ATP-binding cassette sub-family E member 1 (abce1), Danio rerio

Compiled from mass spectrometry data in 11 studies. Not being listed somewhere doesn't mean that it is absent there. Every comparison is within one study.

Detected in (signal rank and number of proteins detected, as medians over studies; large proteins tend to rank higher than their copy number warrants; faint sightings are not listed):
• PAC2 cells; #590 of 6400 (1 study)
• embryo; #600 of 3800 (3 studies, 550 to 670)
• larva; #680 of 3700 (2 studies, 420 to 940)
• liver; #920 of 5200 (1 study)
• atrium; #1400 of 5300 (1 study)
• gastrointestinal tract; #870 of 1700 (1 study)
• ventricle; #1700 of 5000 (1 study)
• larval trunk; #2100 of 5700 (1 study)
• sperm; #1900 of 4700 (1 study)